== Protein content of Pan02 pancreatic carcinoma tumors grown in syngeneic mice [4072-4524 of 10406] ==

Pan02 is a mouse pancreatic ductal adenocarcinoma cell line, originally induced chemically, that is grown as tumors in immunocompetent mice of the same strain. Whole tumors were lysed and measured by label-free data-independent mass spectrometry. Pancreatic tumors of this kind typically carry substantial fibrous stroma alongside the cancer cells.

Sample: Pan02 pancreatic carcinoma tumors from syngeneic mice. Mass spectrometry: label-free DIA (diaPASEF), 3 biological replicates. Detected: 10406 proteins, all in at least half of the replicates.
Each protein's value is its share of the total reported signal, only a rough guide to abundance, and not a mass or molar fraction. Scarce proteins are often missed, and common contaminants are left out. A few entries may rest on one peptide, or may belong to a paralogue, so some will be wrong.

rank	symbol	accession	share (ppm)	found in
4072	Pnpla6	Q3TRM4	22	3/3
4073	Pelo	Q80X73	22	3/3
4074	Klhl9	Q6ZPT1	22	3/3
4075	Renbp	P82343	22	3/3
4076	H2-Q7	P14429	22	3/3
4077	Atg4b	Q8BGE6	22	3/3
4078	Ptgs2	Q05769	22	3/3
4079	Tp53bp1	P70399	22	3/3
4080	Dnph1	Q80VJ3	22	3/3
4081	Bcas3	Q8CCN5	22	3/3
4082	Ndufaf7	Q9CWG8	22	3/3
4083	Tmem131l	Q3U3D7	22	3/3
4084	Slc35f6	Q8VE96	22	3/3
4085	Znf326	O88291	22	3/3
4086	Lipe	P54310	22	3/3
4087	Zfyve1	Q810J8	22	3/3
4088	Syf2	Q9D198	22	3/3
4089	Q8C3W1	Q8C3W1	22	3/3
4090	Gigyf2	Q6Y7W8	22	3/3
4091	Golph3l	Q8R088	22	3/3
4092	Dusp3	Q9D7X3	22	3/3
4093	Fam20a	Q8CID3	22	3/3
4094	Pdlim4	P70271	22	3/3
4095	Adnp	Q9Z103	22	3/3
4096	Mrpl40	Q9Z2Q5	22	3/3
4097	Tbce	Q8CIV8	22	3/3
4098	Xpot	Q9CRT8	22	3/3
4099	Nvl	Q9DBY8	22	3/3
4100	Pals2	Q9JLB0	22	3/3
4101	Clasp2	Q8BRT1	22	3/3
4102	Pde6d	O55057	22	3/3
4103	Polr1a	O35134	22	3/3
4104	Pla2r1	Q62028	22	3/3
4105	Gpsm1	Q6IR34	22	3/3
4106	Igsf8	Q8R366	22	3/3
4107	Dennd4c	A6H8H2	22	3/3
4108	Hmbs	P22907	22	3/3
4109	Fbxo4	Q8CHQ0	22	3/3
4110	Slc35b1	P97858	22	3/3
4111	Ubr2	Q6WKZ8	22	3/3
4112	Cers6	Q8C172	22	3/3
4113	Ina	P46660	22	2/3
4114	Cryl1	Q99KP3	22	3/3
4115	Arid1a	A2BH40	22	3/3
4116	Taf9	Q8VI33	22	3/3
4117	Ikbkg	O88522	22	3/3
4118	Cenpe	Q6RT24	22	3/3
4119	Csnk2a2	O54833	22	3/3
4120	Nsun5	Q8K4F6	22	3/3
4121	P01644	P01644	22	3/3
4122	Ahcyl1	Q80SW1	22	3/3
4123	Cdkal1	Q91WE6	22	3/3
4124	Amacr	O09174	22	3/3
4125	Alkbh5	Q3TSG4	22	3/3
4126	P3h3	Q8CG70	22	3/3
4127	Srpk1	O70551	22	3/3
4128	Atp8b2	P98199	22	3/3
4129	Kdelr3	Q8R1L4	22	3/3
4130	Cert1	Q9EQG9	22	3/3
4131	Commd9	Q8K2Q0	22	3/3
4132	Phip	Q8VDD9	22	3/3
4133	Thoc3	Q8VE80	22	3/3
4134	Cd72	P21855	22	3/3
4135	Marchf5	Q3KNM2	22	3/3
4136	Rilpl1	Q9JJC6	22	3/3
4137	Pex5	O09012	22	3/3
4138	Camk2a	P11798	22	3/3
4139	Abcb10	Q9JI39	22	3/3
4140	Cep63	Q3UPP8	22	3/3
4141	Nedd9	O35177	22	3/3
4142	Srd5a3	Q9WUP4	22	3/3
4143	B3gat3	P58158	22	3/3
4144	Hikeshi	Q9DD02	21	3/3
4145	Poldip3	Q8BG81	21	3/3
4146	Cgnl1	Q6AW69	21	3/3
4147	Ndc1	Q8VCB1	21	3/3
4148	Letmd1	Q924L1	21	3/3
4149	Acy1	Q99JW2	21	3/3
4150	Gosr2	O35166	21	3/3
4151	Mrps2	Q924T2	21	3/3
4152	Cenpc	P49452	21	3/3
4153	Phf14	Q9D4H9	21	3/3
4154	Ccnk	O88874	21	3/3
4155	Gpsm3	Q3U1Z5	21	3/3
4156	Ciapin1	Q8WTY4	21	3/3
4157	Tbcc	Q8VCN9	21	3/3
4158	Mtif2	Q91YJ5	21	3/3
4159	Fbxo7	Q3U7U3	21	3/3
4160	Ankmy2	Q3TPE9	21	3/3
4161	Gfap	P03995	21	3/3
4162	Med14	A2ABV5	21	3/3
4163	Llgl1	Q80Y17	21	3/3
4164	Ctsl	P06797	21	3/3
4165	Alg3	Q8K2A8	21	3/3
4166	Mcrip1	Q3UGS4	21	3/3
4167	C9	P06683	21	3/3
4168	Arhgap25	Q8BYW1	21	3/3
4169	Timm29	Q8BGX2	21	3/3
4170	Mrps16	Q9CPX7	21	3/3
4171	Slc39a1	Q9QZ03	21	3/3
4172	Ncaph	Q8C156	21	3/3
4173	Nxt2	Q3UNA4	21	3/3
4174	Map2k3	O09110	21	3/3
4175	Folr2	Q05685	21	3/3
4176	Pias2	Q8C5D8	21	3/3
4177	Nelfa	Q8BG30	21	3/3
4178	Ankrd13a	Q80UP5	21	3/3
4179	Xrcc1	Q60596	21	3/3
4180	Mfap1a/Mfap1b	C0HKD8	21	3/3
4181	Wapl	Q65Z40	21	3/3
4182	Atp8a1	P70704	21	3/3
4183	Dnajb12	Q9QYI4	21	3/3
4184	Tubgcp2	Q921G8	21	3/3
4185	Mtpap	Q9D0D3	21	3/3
4186	Araf	P04627	21	3/3
4187	Mark3	Q03141	21	3/3
4188	Rpp40	Q8R1F9	21	3/3
4189	Isy1	Q69ZQ2	21	3/3
4190	Mrpl44	Q9CY73	21	3/3
4191	Dock11	A2AF47	21	3/3
4192	Pde6b	P23440	21	3/3
4193	Rab3il1	Q8VDV3	21	3/3
4194	Ssbp3	Q9D032	21	3/3
4195	Akt1s1	Q9D1F4	21	3/3
4196	Ptprj	Q64455	21	3/3
4197	Fads3	Q9JJE7	21	3/3
4198	Fahd1	Q8R0F8	21	3/3
4199	Cd84	Q18PI6	21	3/3
4200	Cryzl2	Q3UNZ8	21	3/3
4201	Rab27a	Q9ERI2	21	3/3
4202	Leprot	O89013	21	3/3
4203	Lcp2	Q60787	21	3/3
4204	Il18	P70380	21	3/3
4205	Trappc12	Q8K2L8	21	3/3
4206	Inppl1	Q6P549	21	3/3
4207	Epm2aip1	Q8VEH5	21	3/3
4208	Nemp1	Q6ZQE4	21	3/3
4209	Rnaset2a/Rnaset2b	C0HKG5	21	3/3
4210	Ivns1abp	Q920Q8	21	3/3
4211	Arhgef10	Q8C033	21	3/3
4212	Ebna1bp2	Q9D903	21	3/3
4213	Vps41	Q5KU39	21	3/3
4214	Pogz	Q8BZH4	21	3/3
4215	Tab1	Q8CF89	21	3/3
4216	Aldh1l1	Q8R0Y6	21	3/3
4217	Plekha2	Q9ERS5	21	3/3
4218	Creld1	Q91XD7	21	3/3
4219	Lamb2	Q61292	21	3/3
4220	Ints4	Q8CIM8	21	3/3
4221	Afg2a	Q3UMC0	21	3/3
4222	Fbxl20	Q9CZV8	21	3/3
4223	Golt1b	Q9CR60	21	3/3
4224	Gzme	P08884	21	3/3
4225	Slc49a4	Q8BFQ6	21	3/3
4226	Wdr44	Q6NVE8	21	3/3
4227	Rnf7	Q9WTZ1	21	3/3
4228	Gle1	Q8R322	21	3/3
4229	Kctd1	Q5M956	21	3/3
4230	Mrps24	Q9CQV5	21	3/3
4231	Gabarap	Q9DCD6	21	3/3
4232	Myo5b	P21271	21	3/3
4233	Nubp2	Q9R061	21	3/3
4234	Dnah8	Q91XQ0	21	3/3
4235	Rps6ka1	P18653	21	3/3
4236	Ints6	Q6PCM2	21	3/3
4237	Gabarapl2	P60521	21	3/3
4238	Mrpl1	Q99N96	21	3/3
4239	Slc39a10	Q6P5F6	21	3/3
4240	Parg	O88622	21	3/3
4241	Eps8	Q08509	21	3/3
4242	Fpr2	O88536	21	3/3
4243	Exoc5	Q3TPX4	20	3/3
4244	Nol10	Q5RJG1	20	3/3
4245	Marchf11	Q8CBH7	20	3/3
4246	Sec16a	E9QAT4	20	3/3
4247	Tfip11	Q9ERA6	20	3/3
4248	Ppp1r12c	Q3UMT1	20	3/3
4249	Ints10	Q8K2A7	20	3/3
4250	Pbk	Q9JJ78	20	3/3
4251	Usp15	Q8R5H1	20	3/3
4252	Mfn2	Q80U63	20	3/3
4253	Trim21	Q62191	20	3/3
4254	Tbck	Q8BM85	20	3/3
4255	Pvalb	P32848	20	3/3
4256	Fut11	Q8BHC9	20	3/3
4257	Scd2	P13011	20	3/3
4258	Trappc2l	Q9JME7	20	3/3
4259	Pacsin3	Q99JB8	20	3/3
4260	Acvr1	P37172	20	3/3
4261	Ppfia2	Q8BSS9	20	3/3
4262	Ank3	G5E8K5	20	3/3
4263	Sik3	Q6P4S6	20	3/3
4264	Neto1	Q8R4I7	20	3/3
4265	Rmc1	Q8VC42	20	3/3
4266	Bet1	O35623	20	3/3
4267	Mettl16	Q9CQG2	20	3/3
4268	Trappc9	Q3U0M1	20	3/3
4269	Myh8	P13542	20	3/3
4270	Lama5	Q61001	20	3/3
4271	Adi1	Q99JT9	20	3/3
4272	Rock1	P70335	20	3/3
4273	Atxn7l3b	Q3UD01	20	3/3
4274	Trmu	Q9DAT5	20	3/3
4275	Wwox	Q91WL8	20	3/3
4276	Chkb	O55229	20	3/3
4277	Hagh	Q99KB8	20	3/3
4278	Gpkow	Q56A08	20	3/3
4279	Dag1	Q62165	20	3/3
4280	Abca1	P41233	20	3/3
4281	Myoz1	Q9JK37	20	3/3
4282	Myot	Q9JIF9	20	3/3
4283	Taok1	Q5F2E8	20	3/3
4284	Cdkn1b	P46414	20	3/3
4285	Srp19	Q9D7A6	20	3/3
4286	Bckdha	P50136	20	3/3
4287	Mrpl20	Q9CQL4	20	3/3
4288	Iscu	Q9D7P6	20	3/3
4289	Cdc123	Q8CII2	20	3/3
4290	Nub1	P54729	20	3/3
4291	Scrn2	Q8VCA8	20	3/3
4292	Pnpla8	Q8K1N1	20	3/3
4293	Runx2	Q08775	20	3/3
4294	Elp4	Q9ER73	20	3/3
4295	Kras	P32883	20	3/3
4296	Rbp4	Q00724	20	3/3
4297	Dpp8	Q80YA7	20	3/3
4298	Mbl1	P39039	20	3/3
4299	Slco2a1	Q9EPT5	20	3/3
4300	R3hdm2	Q80TM6	20	3/3
4301	Ctr9	Q62018	20	3/3
4302	Trim65	Q8BFW4	20	3/3
4303	Dvl2	Q60838	20	3/3
4304	Lrch4	Q921G6	20	3/3
4305	Dpt	Q9QZZ6	20	3/3
4306	Eipr1	Q8K0G5	20	3/3
4307	Tbk1	Q9WUN2	20	3/3
4308	H2-T23	P06339	20	3/3
4309	Ctdsp1	P58466	20	3/3
4310	Ormdl2	Q9CQZ0	20	3/3
4311	Myo6	Q64331	20	3/3
4312	Atp11c	Q9QZW0	20	3/3
4313	Rragc	Q99K70	20	3/3
4314	Pde3a	Q9Z0X4	20	3/3
4315	Smc5	Q8CG46	20	3/3
4316	Tor4a	Q8BH02	20	3/3
4317	P03976	P03976	20	3/3
4318	Timmdc1	Q8BUY5	20	3/3
4319	Jchain	P01592	20	3/3
4320	Taco1	Q8K0Z7	20	3/3
4321	Q6PIU9	Q6PIU9	20	3/3
4322	Ptpn2	Q06180	20	3/3
4323	Pi4k2b	Q8CBQ5	20	3/3
4324	Slc29a3	Q99P65	20	3/3
4325	Hnmt	Q91VF2	20	3/3
4326	Efnb2	P52800	20	3/3
4327	Asap1	Q9QWY8	20	3/3
4328	Tmem115	Q9WUH1	20	3/3
4329	Aldh1b1	Q9CZS1	20	3/3
4330	Ppp1r10	Q80W00	20	3/3
4331	Gatad2a	Q8CHY6	20	3/3
4332	Becn1	O88597	20	3/3
4333	Tubgcp3	P58854	20	3/3
4334	Relch	Q148V7	20	3/3
4335	Nudt16	Q6P3D0	20	3/3
4336	Cwc27	Q3TKY6	20	3/3
4337	Cog1	Q9Z160	20	3/3
4338	Slc30a9	Q5IRJ6	20	3/3
4339	Ccz1	Q8C1Y8	20	3/3
4340	Cherp	Q8CGZ0	20	3/3
4341	Tmem209	Q8BRG8	20	3/3
4342	Pnpla5	Q32LZ8	20	2/3
4343	Chchd2	Q9D1L0	20	3/3
4344	Baz1a	O88379	20	3/3
4345	Coa7	Q921H9	20	3/3
4346	Prkar2a	P12367	20	3/3
4347	Cant1	Q8VCF1	20	3/3
4348	Sdcbp	O08992	20	3/3
4349	Hbs1l	Q69ZS7	20	3/3
4350	Aox1	O54754	20	3/3
4351	Clp1	Q99LI9	20	3/3
4352	Dph1	Q5NCQ5	20	3/3
4353	Hemk2	Q6SKR2	20	3/3
4354	Gorasp1	Q91X51	20	3/3
4355	Ccr1	P51675	20	3/3
4356	Helz	Q6DFV5	20	3/3
4357	Ncdn	Q9Z0E0	20	3/3
4358	Virma	A2AIV2	19	3/3
4359	Septin6	Q9R1T4	19	3/3
4360	Plxnb3	Q9QY40	19	3/3
4361	Toe1	Q9D2E2	19	3/3
4362	Med1	Q925J9	19	3/3
4363	Colec12	Q8K4Q8	19	3/3
4364	Camlg	P49070	19	3/3
4365	Slc30a1	Q60738	19	3/3
4366	Mthfs	Q9D110	19	3/3
4367	Cadm1	Q8R5M8	19	3/3
4368	Trmt1	Q3TX08	19	3/3
4369	Themis2	Q91YX0	19	3/3
4370	Cnot3	Q8K0V4	19	3/3
4371	Atg5	Q99J83	19	3/3
4372	Clec12a	Q504P2	19	3/3
4373	Nfatc1	O88942	19	3/3
4374	Nfyc	P70353	19	3/3
4375	Gmip	Q6PGG2	19	3/3
4376	Morf4l2	Q9R0Q4	19	3/3
4377	Rptor	Q8K4Q0	19	3/3
4378	Snap47	Q8R570	19	3/3
4379	Atg16l1	Q8C0J2	19	3/3
4380	Rnf2	Q9CQJ4	19	3/3
4381	Junb	P09450	19	3/3
4382	Hddc2	Q3SXD3	19	3/3
4383	Gzmf	P08883	19	3/3
4384	Zxdc	Q8C8V1	19	3/3
4385	Ralgapb	Q8BQZ4	19	3/3
4386	Fnbp1l	Q8K012	19	3/3
4387	Uevld	Q3U1V6	19	3/3
4388	Dok3	Q9QZK7	19	3/3
4389	Tmem245	B1AZA5	19	3/3
4390	Znrd2	P56873	19	3/3
4391	Naalad2	Q9CZR2	19	3/3
4392	Rgs12	Q8CGE9	19	3/3
4393	C8g	Q8VCG4	19	3/3
4394	Sts	P50427	19	3/3
4395	Ppp4r2	Q0VGB7	19	3/3
4396	Tns2	Q8CGB6	19	3/3
4397	Neu1	O35657	19	3/3
4398	Cdk16	Q04735	19	3/3
4399	Supv3l1	Q80YD1	19	3/3
4400	Arfgap2	Q99K28	19	3/3
4401	Top3b	Q9Z321	19	3/3
4402	Heatr6	Q6P1G0	19	3/3
4403	Med13l	Q6JPI3	19	3/3
4404	Nob1	Q8BW10	19	3/3
4405	Tcn2	O88968	19	3/3
4406	Pbxip1	Q3TVI8	19	3/3
4407	Lyrm4	Q8K215	19	3/3
4408	Tbc1d1	Q60949	19	3/3
4409	Adh1	P00329	19	3/3
4410	Aldoc	P05063	19	3/3
4411	Mrps31	Q61733	19	3/3
4412	Fuca1	Q99LJ1	19	3/3
4413	Ttc38	A3KMP2	19	3/3
4414	Ppil4	Q9CXG3	19	3/3
4415	Rtf1	A2AQ19	19	3/3
4416	Gtf3c5	Q8R2T8	19	3/3
4417	Itgax	Q9QXH4	19	3/3
4418	Dym	Q8CHY3	19	3/3
4419	Naa25	Q8BWZ3	19	3/3
4420	Ipo13	Q8K0C1	19	3/3
4421	Bloc1s1	O55102	19	3/3
4422	Slmap	Q3URD3	19	3/3
4423	Filip1l	Q6P6L0	19	3/3
4424	Enpp1	P06802	19	3/3
4425	Borcs5	Q9D920	19	3/3
4426	Patz1	Q5NBY9	19	3/3
4427	Hcfc2	Q9D968	19	3/3
4428	Zer1	Q80ZJ6	19	3/3
4429	L2hgdh	Q91YP0	19	3/3
4430	Ggps1	Q9WTN0	19	3/3
4431	Ppan	Q91YU8	19	3/3
4432	Edil3	O35474	19	3/3
4433	Il16	O54824	19	3/3
4434	Pi4kb	Q8BKC8	19	3/3
4435	Slc66a3	Q8C6U2	19	3/3
4436	Tk1	P04184	19	3/3
4437	Chchd4	Q8VEA4	19	3/3
4438	Mff	Q6PCP5	19	3/3
4439	Tbc1d8b	A3KGB4	19	3/3
4440	Ankrd46	Q8BTZ5	19	3/3
4441	Tmem259	Q8CIV2	19	3/3
4442	Dnajc19	Q9CQV7	19	3/3
4443	Trim3	Q9R1R2	19	3/3
4444	Oasl1	Q8VI94	19	3/3
4445	Qsox2	Q3TMX7	19	3/3
4446	Rpl37	Q9D823	19	3/3
4447	Srgap1	Q91Z69	19	3/3
4448	Clec3b	P43025	19	3/3
4449	Acad10	Q8K370	19	3/3
4450	Mfap5	Q9QZJ6	19	3/3
4451	Emg1	O35130	19	3/3
4452	Imp3	Q921Y2	19	3/3
4453	Ldlr	P35951	19	3/3
4454	Cyp4f14	Q9EP75	19	3/3
4455	Steap2	Q8BWB6	19	3/3
4456	Vrk2	Q8BN21	19	3/3
4457	Dhrs13	Q5SS80	19	3/3
4458	Prkg1	P0C605	19	3/3
4459	Irgq	Q8VIM9	19	3/3
4460	Nop16	Q9CPT5	19	3/3
4461	Tmem106a	Q8VC04	19	3/3
4462	Atp6v1e2	Q9D593	19	2/3
4463	Slfn9	B1ARD6	19	3/3
4464	Phf2	Q9WTU0	19	3/3
4465	Dimt1	Q9D0D4	19	3/3
4466	Fgr	P14234	19	3/3
4467	Hdac3	O88895	19	3/3
4468	Ncor2	Q9WU42	19	3/3
4469	Pold2	O35654	19	3/3
4470	Rin2	Q9D684	19	3/3
4471	Znf638	Q61464	19	3/3
4472	Atpaf2	Q91YY4	19	3/3
4473	Adck1	Q9D0L4	19	3/3
4474	Edf1	Q9JMG1	18	3/3
4475	Sqle	P52019	18	3/3
4476	Xpo4	Q9ESJ0	18	3/3
4477	Kct2	Q8K201	18	3/3
4478	Cc2d1a	Q8K1A6	18	3/3
4479	Trappc2	Q9CQP2	18	3/3
4480	Lpgat1	Q91YX5	18	3/3
4481	Steap4	Q923B6	18	3/3
4482	Sos1	Q62245	18	3/3
4483	Scfd2	Q8BTY8	18	3/3
4484	Hypk	Q9CR41	18	3/3
4485	Cwf19l1	Q8CI33	18	3/3
4486	Mrpl27	Q99N92	18	3/3
4487	Mcur1	Q9CXD6	18	3/3
4488	Smarcd3	Q6P9Z1	18	3/3
4489	Crocc	Q8CJ40	18	3/3
4490	Arhgef15	Q5FWH6	18	3/3
4491	Tax1bp1	Q3UKC1	18	3/3
4492	B4gat1	Q8BWP8	18	3/3
4493	Nectin2	P32507	18	3/3
4494	Mrpl3	Q99N95	18	3/3
4495	Senp3	Q9EP97	18	3/3
4496	Ascc3	E9PZJ8	18	3/3
4497	Tmem70	Q921N7	18	3/3
4498	Msmo1	Q9CRA4	18	3/3
4499	Ubash3b	Q8BGG7	18	3/3
4500	Lpxn	Q99N69	18	3/3
4501	Slc30a5	Q8R4H9	18	3/3
4502	Tarbp2	P97473	18	3/3
4503	Mrpl58	Q8R035	18	3/3
4504	Stx17	Q9D0I4	18	3/3
4505	Smc6	Q924W5	18	3/3
4506	Laptm4b	Q91XQ6	18	3/3
4507	Mrps30	Q9D0G0	18	3/3
4508	Palm	Q9Z0P4	18	3/3
4509	Dnaaf5	B9EJR8	18	3/3
4510	Mbd2	Q9Z2E1	18	3/3
4511	Txnl4a	P83877	18	3/3
4512	Fosl2	P47930	18	3/3
4513	Sdf4	Q61112	18	3/3
4514	Dgka	O88673	18	3/3
4515	Rrm2b	Q6PEE3	18	3/3
4516	Selenoo	Q9DBC0	18	3/3
4517	Ccdc102a	Q3TMW1	18	3/3
4518	Scd4	Q6T707	18	3/3
4519	Pter	Q60866	18	3/3
4520	Lin7a	Q8JZS0	18	3/3
4521	Sppl2a	Q9JJF9	18	3/3
4522	Lage3	Q9CR70	18	3/3
4523	Cnot7	Q60809	18	3/3
4524	Derl3	Q9D8K3	18	3/3